**Soluble left-ventricle proteins in Rbm20 R636Q knock-in versus wild-type mice (1 to 359 of 718)**

Left ventricles from 14 to 17 week old mice homozygous for Rbm20 R636Q were compared with wild-type controls after extraction with the mild detergent NP-40. Rbm20 regulates alternative splicing of titin and other cardiac transcripts. The R636Q change in its RS domain corresponds to a human variant associated with severe dilated cardiomyopathy and acts as a gain of function.

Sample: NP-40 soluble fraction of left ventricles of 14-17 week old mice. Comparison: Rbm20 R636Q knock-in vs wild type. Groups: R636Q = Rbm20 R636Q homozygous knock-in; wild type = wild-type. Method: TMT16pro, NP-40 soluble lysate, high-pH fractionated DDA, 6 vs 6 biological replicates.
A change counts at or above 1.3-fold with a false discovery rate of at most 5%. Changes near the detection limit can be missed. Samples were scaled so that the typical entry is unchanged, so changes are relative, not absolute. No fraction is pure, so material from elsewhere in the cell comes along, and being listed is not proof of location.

Of 3826 proteins tested, 283 were higher and 435 lower in “R636Q” than in “wild type”.

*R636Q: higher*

| Gene | Accession | Fold change | Replicates agreeing | q |
| --- | --- | --- | --- | --- |
| AW551984 | Q8BGF0 | 3.4-fold | 6/6 | 3e-05 |
| Ahnak2 | A0A7N9VR94 | 3.3-fold | 6/6 | 2e-08 |
| Tnni2 | P13412 | 3.1-fold | 6/6 | 6e-05 |
| Gnao1 | P18872 | 2.9-fold | 6/6 | 8e-08 |
| Ankrd1 | Q9CR42 | 2.7-fold | 6/6 | 4e-07 |
| Map1a | Q9QYR6 | 2.6-fold | 6/6 | 2e-09 |
| Asns | Q61024 | 2.6-fold | 6/6 | 2e-06 |
| Nppa | P05125 | 2.5-fold | 6/6 | 7e-07 |
| Ccn2 | P29268 | 2.4-fold | 6/6 | 0.003 |
| Prelp | Q9JK53 | 2.3-fold | 6/6 | 0.002 |
| Klhl40 | Q9D783 | 2.3-fold | 6/6 | 6e-05 |
| Mybpc2 | Q5XKE0 | 2.3-fold | 6/6 | 1e-06 |
| Eppk1 | Q8R0W0 | 2.2-fold | 6/6 | 0.0002 |
| Rgs6 | Q9Z2H2 | 2.2-fold | 6/6 | 0.002 |
| Grk5 | Q8VEB1 | 2.1-fold | 6/6 | 0.0003 |
| Clic5 | Q8BXK9 | 2.1-fold | 6/6 | 8e-05 |
| Dhrs7 | Q9CXR1 | 2-fold | 6/6 | 7e-07 |
| Thbs4 | Q9Z1T2 | 2-fold | 6/6 | 0.03 |
| Myot | Q9JIF9 | 2-fold | 6/6 | 0.02 |
| Arhgap10 | Q6Y5D8 | 2-fold | 6/6 | 5e-06 |
| Fhl1 | P97447 | 1.9-fold | 6/6 | 0.0001 |
| Aldh1l2 | Q8K009 | 1.9-fold | 6/6 | 8e-06 |
| Pycr2 | Q922Q4 | 1.9-fold | 6/6 | 1e-05 |
| Mov10 | P23249 | 1.9-fold | 6/6 | 0.008 |
| Dpysl3 | Q62188 | 1.9-fold | 6/6 | 0.0003 |
| Pam | P97467 | 1.9-fold | 6/6 | 8e-07 |
| Xab2 | Q9DCD2 | 1.8-fold | 6/6 | 0.009 |
| Farp1 | F8VPU2 | 1.8-fold | 6/6 | 0.0003 |
| Lypd8l | Q6YI28 | 1.8-fold | 6/6 | 0.0003 |
| Pgm5 | Q8BZF8 | 1.8-fold | 6/6 | 0.001 |
| Rint1 | Q8BZ36 | 1.8-fold | 6/6 | 0.0001 |
| Hspa1b | P17879 | 1.8-fold | 6/6 | 0.02 |
| Ddah1 | Q9CWS0 | 1.8-fold | 6/6 | 0.002 |
| Emp2 | O88662 | 1.8-fold | 6/6 | 2e-06 |
| Phyhd1 | Q9DB26 | 1.8-fold | 6/6 | 0.01 |
| Rbm20 | Q3UQS8 | 1.8-fold | 6/6 | 3e-05 |
| Nrap | Q80XB4 | 1.8-fold | 6/6 | 0.0003 |
| Xirp2 | Q4U4S6 | 1.8-fold | 6/6 | 0.0004 |
| Tmed3 | Q78IS1 | 1.8-fold | 6/6 | 6e-05 |
| Irs1 | P35569 | 1.7-fold | 6/6 | 0.0004 |
| Tspan9 | Q8BJU2 | 1.7-fold | 6/6 | 0.001 |
| Enah | Q03173 | 1.7-fold | 6/6 | 0.0008 |
| Serinc5 | Q8BHJ6 | 1.7-fold | 6/6 | 0.007 |
| Prpsap2 | Q8R574 | 1.7-fold | 6/6 | 0.0007 |
| Wwox | Q91WL8 | 1.7-fold | 6/6 | 0.0004 |
| Mtg1 | Q8R2R6 | 1.7-fold | 6/6 | 0.001 |
| Synpo2l | Q8BWB1 | 1.7-fold | 6/6 | 0.001 |
| Htra1 | Q9R118 | 1.7-fold | 6/6 | 0.007 |
| Grb10 | Q60760 | 1.7-fold | 6/6 | 0.003 |
| Csad | Q9DBE0 | 1.7-fold | 6/6 | 2e-05 |
| Kcnj5 | P48545 | 1.7-fold | 6/6 | 0.0003 |
| Renbp | P82343 | 1.7-fold | 6/6 | 6e-05 |
| Ppm1e | Q80TL0 | 1.7-fold | 6/6 | 0.0003 |
| Ttn | A2ASS6 | 1.7-fold | 6/6 | 3e-05 |
| Slc44a2 | Q8BY89 | 1.7-fold | 6/6 | 0.0004 |
| Ace | P09470 | 1.7-fold | 6/6 | 0.004 |
| Col12a1 | Q60847 | 1.7-fold | 6/6 | 0.03 |
| Tpm2 | P58774 | 1.7-fold | 6/6 | 0.002 |
| Flnc | Q8VHX6 | 1.7-fold | 6/6 | 3e-05 |
| Preb | Q9WUQ2 | 1.7-fold | 6/6 | 0.003 |
| Rtn4 | Q99P72 | 1.7-fold | 6/6 | 7e-07 |
| Xrcc6 | P23475 | 1.6-fold | 6/6 | 0.0004 |
| Plscr1 | Q9JJ00 | 1.6-fold | 6/6 | 0.004 |
| Trim47 | Q8C0E3 | 1.6-fold | 6/6 | 2e-05 |
| Hprt1 | P00493 | 1.6-fold | 6/6 | 8e-05 |
| Gsta3 | P30115 | 1.6-fold | 6/6 | 0.02 |
| Itih5 | Q8BJD1 | 1.6-fold | 6/6 | 0.004 |
| Plpp3 | Q99JY8 | 1.6-fold | 6/6 | 0.03 |
| Zw10 | O54692 | 1.6-fold | 6/6 | 0.0009 |
| Ephx1 | Q9D379 | 1.6-fold | 6/6 | 3e-05 |
| Mboat7 | Q8CHK3 | 1.6-fold | 6/6 | 0.002 |
| Ctps1 | P70698 | 1.6-fold | 6/6 | 8e-05 |
| Alg14 | Q9D081 | 1.6-fold | 6/6 | 0.02 |
| Maged1 | Q9QYH6 | 1.6-fold | 6/6 | 0.003 |
| Tap1 | P21958 | 1.6-fold | 6/6 | 0.02 |
| Aprt | P08030 | 1.6-fold | 6/6 | 0.002 |
| Acaa1a | Q921H8 | 1.6-fold | 6/6 | 0.005 |
| Serpinb6 | Q60854 | 1.6-fold | 6/6 | 8e-05 |
| Scfd2 | Q8BTY8 | 1.6-fold | 6/6 | 0.0003 |
| Prkcd | P28867 | 1.6-fold | 6/6 | 1e-05 |
| Smyd2 | Q8R5A0 | 1.6-fold | 6/6 | 0.0002 |
| Postn | Q62009 | 1.6-fold | 6/6 | 0.009 |
| Cask | O70589 | 1.6-fold | 6/6 | 0.04 |
| Cygb | Q9CX80 | 1.6-fold | 6/6 | 0.002 |
| Ebna1bp2 | Q9D903 | 1.6-fold | 6/6 | 0.03 |
| Dpysl4 | O35098 | 1.6-fold | 6/6 | 0.01 |
| Dus3l | Q91XI1 | 1.6-fold | 6/6 | 0.007 |
| Cd82 | P40237 | 1.6-fold | 6/6 | 0.0002 |
| Klhl41 | A2AUC9 | 1.6-fold | 6/6 | 0.0007 |
| Pitpnm1 | O35954 | 1.6-fold | 6/6 | 0.004 |
| Rilp | Q5ND29 | 1.6-fold | 6/6 | 0.05 |
| Aox1 | O54754 | 1.6-fold | 6/6 | 0.0002 |
| Phgdh | Q61753 | 1.6-fold | 5/6 | 0.02 |
| Tsnax | Q9QZE7 | 1.6-fold | 6/6 | 0.0007 |
| Tubb2a | Q7TMM9 | 1.5-fold | 6/6 | 0.003 |
| Tgfbi | P82198 | 1.5-fold | 6/6 | 0.001 |
| Nop58 | Q6DFW4 | 1.5-fold | 6/6 | 0.005 |
| Pnmt | P40935 | 1.5-fold | 6/6 | 0.007 |
| Septin6 | Q9R1T4 | 1.5-fold | 6/6 | 0.0002 |
| Col6a3 | E9PWQ3 | 1.5-fold | 6/6 | 0.001 |
| Rabac1 | Q9Z0S9 | 1.5-fold | 6/6 | 0.0007 |
| Mapk12 | O08911 | 1.5-fold | 6/6 | 0.0002 |
| Vapb | Q9QY76 | 1.5-fold | 6/6 | 0.01 |
| Ppp1r12b | Q8BG95 | 1.5-fold | 6/6 | 0.002 |
| Slco3a1 | Q8R3L5 | 1.5-fold | 6/6 | 0.0006 |
| Sars1 | P26638 | 1.5-fold | 6/6 | 0.0001 |
| Stbd1 | Q8C7E7 | 1.5-fold | 6/6 | 0.0007 |
| Akr1b8 | P45377 | 1.5-fold | 6/6 | 0.01 |
| Rras2 | P62071 | 1.5-fold | 6/6 | 0.01 |
| Fbl | P35550 | 1.5-fold | 6/6 | 0.002 |
| Aebp1 | Q640N1 | 1.5-fold | 6/6 | 0.01 |
| Plekhm2 | Q80TQ5 | 1.5-fold | 6/6 | 0.0002 |
| Hspb7 | P35385 | 1.5-fold | 6/6 | 0.01 |
| Otulin | Q3UCV8 | 1.5-fold | 6/6 | 0.006 |
| Ehd4 | Q9EQP2 | 1.5-fold | 6/6 | 0.0002 |
| Nptn | P97300 | 1.5-fold | 6/6 | 0.01 |
| Serpinb9 | O08797 | 1.5-fold | 6/6 | 0.0006 |
| Syk | P48025 | 1.5-fold | 6/6 | 0.002 |
| Adamtsl2 | Q7TSK7 | 1.5-fold | 6/6 | 0.02 |
| Asap1 | Q9QWY8 | 1.5-fold | 6/6 | 0.01 |
| Iars1 | Q8BU30 | 1.5-fold | 6/6 | 8e-06 |
| Cpne2 | P59108 | 1.5-fold | 6/6 | 0.0003 |
| Syne1 | Q6ZWR6 | 1.5-fold | 6/6 | 0.0002 |
| Gnb5 | P62881 | 1.5-fold | 6/6 | 0.0007 |
| Parp3 | Q3ULW8 | 1.5-fold | 6/6 | 0.0008 |
| Sorbs2 | Q3UTJ2 | 1.5-fold | 6/6 | 0.003 |
| Tcf25 | Q8R3L2 | 1.5-fold | 6/6 | 8e-05 |
| Psat1 | Q99K85 | 1.5-fold | 6/6 | 0.001 |
| Dkc1 | Q9ESX5 | 1.5-fold | 6/6 | 0.01 |
| Prps1 | Q9D7G0 | 1.5-fold | 6/6 | 0.002 |
| Prnp | P04925 | 1.5-fold | 6/6 | 0.002 |
| Slc3a2 | P10852 | 1.5-fold | 6/6 | 0.004 |
| Cmas | Q99KK2 | 1.5-fold | 6/6 | 0.0009 |
| Hspb3 | Q9QZ57 | 1.5-fold | 6/6 | 0.006 |
| Pdk3 | Q922H2 | 1.5-fold | 6/6 | 0.005 |
| Abhd16a | Q9Z1Q2 | 1.5-fold | 6/6 | 4e-05 |
| Ddo | Q922Z0 | 1.5-fold | 6/6 | 0.0005 |
| Mthfd1l | Q3V3R1 | 1.5-fold | 6/6 | 0.0006 |
| Cers4 | Q9D6J1 | 1.5-fold | 6/6 | 0.003 |
| Ctnna3 | Q65CL1 | 1.5-fold | 6/6 | 0.0002 |
| Dpep1 | P31428 | 1.5-fold | 6/6 | 0.007 |
| Cul7 | Q8VE73 | 1.5-fold | 6/6 | 0.0002 |
| Lars1 | Q8BMJ2 | 1.5-fold | 6/6 | 2e-05 |
| Aida | Q8C4Q6 | 1.5-fold | 6/6 | 0.01 |
| Nars1 | Q8BP47 | 1.5-fold | 6/6 | 0.0002 |
| Rab28 | Q99KL7 | 1.5-fold | 6/6 | 0.0008 |
| Cd81 | P35762 | 1.5-fold | 6/6 | 0.01 |
| Entpd2 | O55026 | 1.4-fold | 6/6 | 0.001 |
| Aldh3a2 | P47740 | 1.4-fold | 6/6 | 0.0004 |
| Cep104 | Q80V31 | 1.4-fold | 6/6 | 0.006 |
| Rilpl1 | Q9JJC6 | 1.4-fold | 6/6 | 0.003 |
| Atxn10 | P28658 | 1.4-fold | 6/6 | 0.01 |
| Asb2 | Q8K0L0 | 1.4-fold | 6/6 | 0.0001 |
| Tns2 | Q8CGB6 | 1.4-fold | 6/6 | 0.001 |
| Calu | O35887 | 1.4-fold | 6/6 | 0.0007 |
| Tubgcp2 | Q921G8 | 1.4-fold | 6/6 | 0.01 |
| Lonp1 | Q8CGK3 | 1.4-fold | 6/6 | 0.001 |
| Cyp27a1 | Q9DBG1 | 1.4-fold | 6/6 | 0.01 |
| Raph1 | F2Z3U3 | 1.4-fold | 6/6 | 0.0007 |
| Cog7 | Q3UM29 | 1.4-fold | 6/6 | 0.001 |
| Ptms | Q9D0J8 | 1.4-fold | 6/6 | 0.004 |
| Strn | O55106 | 1.4-fold | 6/6 | 0.001 |
| Ptgis | O35074 | 1.4-fold | 6/6 | 0.005 |
| Dnajb4 | Q9D832 | 1.4-fold | 6/6 | 0.002 |
| Rpl3 | P27659 | 1.4-fold | 6/6 | 0.002 |
| Cap2 | Q9CYT6 | 1.4-fold | 6/6 | 0.0001 |
| Eif2s2 | Q99L45 | 1.4-fold | 6/6 | 0.0002 |
| Ube2n | P61089 | 1.4-fold | 6/6 | 0.02 |
| Endod1 | Q8C522 | 1.4-fold | 6/6 | 0.008 |
| Snx4 | Q91YJ2 | 1.4-fold | 6/6 | 0.005 |
| Cyp2u1 | Q9CX98 | 1.4-fold | 6/6 | 0.02 |
| Galk1 | Q9R0N0 | 1.4-fold | 6/6 | 0.0003 |
| Xrcc5 | P27641 | 1.4-fold | 6/6 | 0.0008 |
| Ncoa5 | Q91W39 | 1.4-fold | 6/6 | 0.007 |
| Ralbp1 | Q62172 | 1.4-fold | 6/6 | 0.01 |
| Ezr | P26040 | 1.4-fold | 6/6 | 0.0002 |
| Magi1 | Q6RHR9 | 1.4-fold | 6/6 | 0.04 |
| Atp9a | O70228 | 1.4-fold | 6/6 | 0.006 |
| Bgn | P28653 | 1.4-fold | 6/6 | 0.02 |

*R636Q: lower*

| Symbol | Accession | Fold change | Replicates agreeing | q |
| --- | --- | --- | --- | --- |
| Gap43 | P06837 | 5.2-fold | 6/6 | 0.005 |
| Fhl2 | O70433 | 4.7-fold | 6/6 | 5e-09 |
| Ogdhl | E9Q7L0 | 4.2-fold | 6/6 | 2e-09 |
| Shmt1 | P50431 | 4.1-fold | 6/6 | 7e-07 |
| Alox5 | P48999 | 3.3-fold | 6/6 | 7e-07 |
| Ldhd | Q7TNG8 | 3.1-fold | 6/6 | 7e-07 |
| Pm20d1 | Q8C165 | 3-fold | 6/6 | 1e-06 |
| Cyb5b | Q9CQX2 | 2.8-fold | 6/6 | 1e-07 |
| Ndufb11 | O09111 | 2.7-fold | 6/6 | 0.0002 |
| Bckdhb | Q6P3A8 | 2.6-fold | 6/6 | 1e-06 |
| Etfdh | Q921G7 | 2.5-fold | 6/6 | 3e-06 |
| Timmdc1 | Q8BUY5 | 2.5-fold | 6/6 | 2e-06 |
| Serinc1 | Q9QZI8 | 2.5-fold | 6/6 | 0.003 |
| Bckdha | P50136 | 2.4-fold | 6/6 | 8e-07 |
| Nhlrc1 | Q8BR37 | 2.4-fold | 6/6 | 4e-05 |
| Dnajc11 | Q5U458 | 2.4-fold | 6/6 | 5e-06 |
| Slc30a9 | Q5IRJ6 | 2.4-fold | 6/6 | 8e-07 |
| Myh7 | Q91Z83 | 2.3-fold | 6/6 | 0.004 |
| Maob | Q8BW75 | 2.3-fold | 6/6 | 1e-05 |
| Ppm1k | Q8BXN7 | 2.3-fold | 6/6 | 2e-06 |
| Ndufs4 | Q9CXZ1 | 2.2-fold | 6/6 | 0.0002 |
| Aldh6a1 | Q9EQ20 | 2.2-fold | 6/6 | 9e-07 |
| Plin2 | P43883 | 2.2-fold | 6/6 | 6e-05 |
| Fam210a | Q8BGY7 | 2.2-fold | 6/6 | 0.0002 |
| Ndufs3 | Q9DCT2 | 2.2-fold | 6/6 | 0.0003 |
| Opa3 | Q505D7 | 2.2-fold | 6/6 | 3e-05 |
| Atp5mc3 | P56384 | 2.1-fold | 6/6 | 0.001 |
| Atp5me | Q06185 | 2.1-fold | 6/6 | 0.0004 |
| Vdac1 | Q60932 | 2.1-fold | 6/6 | 2e-06 |
| Pfkfb1 | P70266 | 2.1-fold | 6/6 | 0.002 |
| Fundc2 | Q9D6K8 | 2.1-fold | 6/6 | 2e-05 |
| H4c1 | P62806 | 2.1-fold | 6/6 | 0.0003 |
| Acot1 | O55137 | 2.1-fold | 6/6 | 4e-06 |
| Coq3 | Q8BMS4 | 2.1-fold | 6/6 | 7e-07 |
| Hsdl2 | Q2TPA8 | 2.1-fold | 6/6 | 6e-07 |
| Immt | Q8CAQ8 | 2-fold | 6/6 | 5e-05 |
| Fah | P35505 | 2-fold | 6/6 | 4e-05 |
| Vdac3 | Q60931 | 2-fold | 6/6 | 5e-06 |
| Ivd | Q9JHI5 | 2-fold | 6/6 | 2e-05 |
| Phb2 | O35129 | 2-fold | 6/6 | 4e-05 |
| mt-Nd2 | P03893 | 2-fold | 6/6 | 0.002 |
| Cd5l | Q9QWK4 | 2-fold | 6/6 | 0.003 |
| Oxsm | Q9D404 | 2-fold | 6/6 | 7e-07 |
| Cpt1b | Q924X2 | 2-fold | 6/6 | 2e-06 |
| Mtco2 | P00405 | 1.9-fold | 6/6 | 8e-05 |
| Ces1d | Q8VCT4 | 1.9-fold | 6/6 | 9e-06 |
| Cox5b | P19536 | 1.9-fold | 6/6 | 5e-05 |
| Hccs | P53702 | 1.9-fold | 6/6 | 3e-05 |
| Mavs | Q8VCF0 | 1.9-fold | 6/6 | 0.0001 |
| Isoc1 | Q91V64 | 1.9-fold | 6/6 | 1e-05 |
| Slc25a13 | Q9QXX4 | 1.9-fold | 6/6 | 1e-05 |
| Slc25a20 | Q9Z2Z6 | 1.9-fold | 6/6 | 0.0003 |
| Prodh | Q9WU79 | 1.9-fold | 6/6 | 1e-05 |
| Slc25a42 | Q8R0Y8 | 1.9-fold | 6/6 | 0.0009 |
| Uqcrfs1 | Q9CR68 | 1.9-fold | 6/6 | 0.0003 |
| Suox | Q8R086 | 1.9-fold | 6/6 | 7e-07 |
| Rtn4ip1 | Q924D0 | 1.9-fold | 6/6 | 0.0004 |
| Gpd2 | Q64521 | 1.9-fold | 6/6 | 2e-05 |
| Hadh | Q61425 | 1.9-fold | 6/6 | 2e-05 |
| Perm1 | Q149B8 | 1.9-fold | 6/6 | 7e-05 |
| Atp5f1d | Q9D3D9 | 1.9-fold | 6/6 | 0.004 |
| Atp5f1e | P56382 | 1.9-fold | 6/6 | 0.0009 |
| Mfn1 | Q811U4 | 1.9-fold | 6/6 | 3e-06 |
| Hint3 | Q9CPS6 | 1.9-fold | 6/6 | 0.001 |
| Plin3 | Q9DBG5 | 1.9-fold | 6/6 | 8e-05 |
| Atp5pb | Q9CQQ7 | 1.8-fold | 6/6 | 0.002 |
| Timm17b | Q9Z0V7 | 1.8-fold | 6/6 | 5e-05 |
| Tfam | P40630 | 1.8-fold | 6/6 | 3e-05 |
| Mtfp1 | Q9CRB8 | 1.8-fold | 6/6 | 2e-05 |
| Ndufa9 | Q9DC69 | 1.8-fold | 6/6 | 0.0003 |
| Ndufa10 | Q99LC3 | 1.8-fold | 6/6 | 0.0001 |
| Mcl1 | P97287 | 1.8-fold | 6/6 | 4e-06 |
| Cisd1 | Q91WS0 | 1.8-fold | 6/6 | 0.002 |
| Plin5 | Q8BVZ1 | 1.8-fold | 6/6 | 5e-05 |
| Uqcrc1 | Q9CZ13 | 1.8-fold | 6/6 | 0.0002 |
| Dmac1 | Q9CQ00 | 1.8-fold | 6/6 | 0.0002 |
| Sirt3 | Q8R104 | 1.8-fold | 6/6 | 2e-05 |
| Aifm1 | Q9Z0X1 | 1.8-fold | 6/6 | 0.001 |
| Pdp2 | Q504M2 | 1.8-fold | 6/6 | 0.0002 |
| Mcur1 | Q9CXD6 | 1.8-fold | 6/6 | 6e-05 |
| Ndufs2 | Q91WD5 | 1.8-fold | 6/6 | 0.0001 |
| Ntn1 | O09118 | 1.8-fold | 6/6 | 3e-05 |
| Zswim8 | Q3UHH1 | 1.8-fold | 6/6 | 0.008 |
| Slc25a4 | P48962 | 1.8-fold | 6/6 | 0.0001 |
| Slc25a46 | Q9CQS4 | 1.8-fold | 6/6 | 0.0001 |
| Tmem38a | Q3TMP8 | 1.8-fold | 6/6 | 0.002 |
| Pnkd | Q69ZP3 | 1.8-fold | 6/6 | 3e-05 |
| Hsd17b10 | O08756 | 1.8-fold | 6/6 | 2e-05 |
| Coq10a | E9Q3H6 | 1.7-fold | 6/6 | 0.0001 |
| Dhodh | O35435 | 1.7-fold | 6/6 | 0.0002 |
| Ech1 | O35459 | 1.7-fold | 6/6 | 3e-05 |
| Dbt | P53395 | 1.7-fold | 6/6 | 6e-05 |
| Slc25a5 | P51881 | 1.7-fold | 6/6 | 9e-05 |
| Ndufs1 | Q91VD9 | 1.7-fold | 6/6 | 0.0002 |
| Slc25a22 | Q9D6M3 | 1.7-fold | 6/6 | 0.0003 |
| Cpox | P36552 | 1.7-fold | 6/6 | 3e-06 |
| Pdk4 | O70571 | 1.7-fold | 6/6 | 0.0006 |
| Letm1 | Q9Z2I0 | 1.7-fold | 6/6 | 8e-05 |
| Pde1c | Q64338 | 1.7-fold | 5/6 | 0.01 |
| H2ac4 | C0HKE1 | 1.7-fold | 6/6 | 0.001 |
| Phka1 | P18826 | 1.7-fold | 6/6 | 3e-05 |
| Afg3l2 | Q8JZQ2 | 1.7-fold | 6/6 | 3e-05 |
| Dglucy | Q8BH86 | 1.7-fold | 6/6 | 8e-06 |
| Vdac2 | Q60930 | 1.7-fold | 6/6 | 2e-06 |
| Trdn | E9Q9K5 | 1.7-fold | 6/6 | 0.0007 |
| Tmem65 | Q4VAE3 | 1.7-fold | 6/6 | 0.003 |
| Hrc | G5E8J6 | 1.7-fold | 6/6 | 0.001 |
| Sod2 | P09671 | 1.7-fold | 6/6 | 0.0006 |
| Atp5pd | Q9DCX2 | 1.7-fold | 6/6 | 0.002 |
| Acsf2 | Q8VCW8 | 1.7-fold | 6/6 | 3e-05 |
| Mmut | P16332 | 1.7-fold | 6/6 | 9e-05 |
| Rab33a | P97950 | 1.7-fold | 6/6 | 0.002 |
| Atp5mk | Q78IK2 | 1.7-fold | 6/6 | 0.0006 |
| Aldh4a1 | Q8CHT0 | 1.7-fold | 6/6 | 0.001 |
| Atp5mf | P56135 | 1.7-fold | 6/6 | 0.0002 |
| Mrrf | Q9D6S7 | 1.7-fold | 6/6 | 3e-05 |
| Rbm5 | Q91YE7 | 1.7-fold | 6/6 | 5e-05 |
| Mindy2 | Q6PDI6 | 1.7-fold | 6/6 | 8e-05 |
| Mapk8ip3 | Q9ESN9 | 1.7-fold | 6/6 | 0.0009 |
| Slc25a12 | Q8BH59 | 1.7-fold | 6/6 | 3e-05 |
| Cacna2d1 | O08532 | 1.7-fold | 6/6 | 5e-06 |
| Abcb6 | Q9DC29 | 1.7-fold | 6/6 | 0.002 |
| Slc25a35 | Q5SWT3 | 1.7-fold | 6/6 | 0.0002 |
| Ndufv1 | Q91YT0 | 1.7-fold | 6/6 | 0.0007 |
| Mtnd5 | P03921 | 1.6-fold | 6/6 | 0.0008 |
| Agk | Q9ESW4 | 1.6-fold | 6/6 | 0.003 |
| Cox7a1 | P56392 | 1.6-fold | 6/6 | 0.0005 |
| Cox5a | P12787 | 1.6-fold | 6/6 | 0.0003 |
| Stom | P54116 | 1.6-fold | 6/6 | 7e-05 |
| Tmem126a | Q9D8Y1 | 1.6-fold | 6/6 | 0.002 |
| Kyat3 | Q71RI9 | 1.6-fold | 6/6 | 3e-05 |
| Hadha | Q8BMS1 | 1.6-fold | 6/6 | 6e-05 |
| Abcb7 | Q61102 | 1.6-fold | 6/6 | 0.001 |
| Tppp | Q7TQD2 | 1.6-fold | 6/6 | 0.05 |
| Ndufa4 | Q62425 | 1.6-fold | 6/6 | 0.0003 |
| Abcb10 | Q9JI39 | 1.6-fold | 6/6 | 0.0002 |
| Plxnb1 | Q8CJH3 | 1.6-fold | 6/6 | 0.0007 |
| Slc25a11 | Q9CR62 | 1.6-fold | 6/6 | 0.001 |
| Rhot2 | Q8JZN7 | 1.6-fold | 6/6 | 0.02 |
| Sdha | Q8K2B3 | 1.6-fold | 6/6 | 0.0001 |
| Tmod1 | P49813 | 1.6-fold | 6/6 | 0.02 |
| Gls | D3Z7P3 | 1.6-fold | 6/6 | 4e-05 |
| Taco1 | Q8K0Z7 | 1.6-fold | 6/6 | 0.0002 |
| Ndufa12 | Q7TMF3 | 1.6-fold | 6/6 | 0.0009 |
| Grpel1 | Q99LP6 | 1.6-fold | 6/6 | 0.0004 |
| Ca14 | Q9WVT6 | 1.6-fold | 6/6 | 0.0002 |
| Mgst3 | Q9CPU4 | 1.6-fold | 6/6 | 0.0005 |
| Xpo4 | Q9ESJ0 | 1.6-fold | 6/6 | 0.002 |
| H2bc14 | P10854 | 1.6-fold | 6/6 | 0.0008 |
| Nipsnap2 | O55126 | 1.6-fold | 6/6 | 0.0002 |
| Cox20 | Q9D7J4 | 1.6-fold | 6/6 | 0.0002 |
| Mtch1 | Q791T5 | 1.6-fold | 6/6 | 8e-05 |
| Tmem11 | Q8BK08 | 1.6-fold | 6/6 | 0.0007 |
| Lactb | Q9EP89 | 1.6-fold | 6/6 | 0.002 |
| Mccc1 | Q99MR8 | 1.6-fold | 6/6 | 0.0002 |
| Snca | O55042 | 1.6-fold | 6/6 | 0.009 |
| Decr1 | Q9CQ62 | 1.6-fold | 6/6 | 0.0002 |
| Ak1 | Q9R0Y5 | 1.6-fold | 6/6 | 0.0002 |
| Pcmtd1 | P59913 | 1.6-fold | 6/6 | 0.001 |
| Polrmt | Q8BKF1 | 1.6-fold | 6/6 | 0.007 |
| Gja1 | P23242 | 1.6-fold | 6/6 | 0.0002 |
| Pxdn | Q3UQ28 | 1.6-fold | 6/6 | 0.02 |
| Coq6 | Q8R1S0 | 1.6-fold | 6/6 | 0.0002 |
| Ndufb4 | Q9CQC7 | 1.6-fold | 6/6 | 0.003 |
| Fcn1 | O70165 | 1.6-fold | 6/6 | 0.0006 |
| Mto1 | Q923Z3 | 1.6-fold | 6/6 | 4e-05 |
| Armc1 | Q9D7A8 | 1.6-fold | 6/6 | 0.0008 |
| Ndufs7 | Q9DC70 | 1.6-fold | 6/6 | 0.003 |
| Bri3bp | Q8BXV2 | 1.6-fold | 6/6 | 0.0009 |
| Aldh5a1 | Q8BWF0 | 1.6-fold | 6/6 | 0.0002 |
| Lrrc39 | Q8BGI7 | 1.6-fold | 6/6 | 0.01 |
| Mtch2 | Q791V5 | 1.6-fold | 6/6 | 0.0002 |
| Sema4b | Q62179 | 1.6-fold | 6/6 | 0.004 |
| Isoc2a | P85094 | 1.6-fold | 6/6 | 0.004 |
| Fech | P22315 | 1.6-fold | 6/6 | 0.005 |
| Mgam | A0A571BF69 | 1.6-fold | 6/6 | 0.01 |
| Cpt2 | P52825 | 1.6-fold | 6/6 | 0.001 |
| Atp5f1b | P56480 | 1.6-fold | 6/6 | 0.001 |
| Stx7 | O70439 | 1.6-fold | 6/6 | 0.0002 |
| Gcat | O88986 | 1.6-fold | 6/6 | 0.0002 |

Several respiratory chain subunits fall, including complex I (Ndufs3, Ndufs4, Ndufb11), complex III (Uqcrc1) and ATP synthase (Atp5mc3, Atp5me), along with branched-chain keto acid dehydrogenase subunits. Nppa and Ankrd1, markers of cardiac stress, rise. Fast skeletal muscle proteins Tnni2 and Mybpc2 also rise.